LOC100280456 – Glyoxalase family protein superfamily, Zea mays

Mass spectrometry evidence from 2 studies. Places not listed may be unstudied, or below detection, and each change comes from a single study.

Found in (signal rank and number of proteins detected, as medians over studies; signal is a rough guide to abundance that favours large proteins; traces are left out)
- embryo	#780 of 1400 (1 study)

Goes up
- mature zygotic embryos of maize Tuxpeño VS-535 vs immature zygotic embryos of maize Tuxpeño VS-535; mature embryo vs immature embryo: quantified only in Mature embryo (n=3)
- leaves of popcorn maize seedlings of the osmotic-tolerant inbred line 1824-2; PEG osmotic stress vs control in tolerant line: quantified only in Tolerant PEG (n=3)
- leaves of popcorn maize seedlings of the osmotic-sensitive inbred line 1877-3; PEG osmotic stress vs control in sensitive line: quantified only in Sensitive PEG (n=3)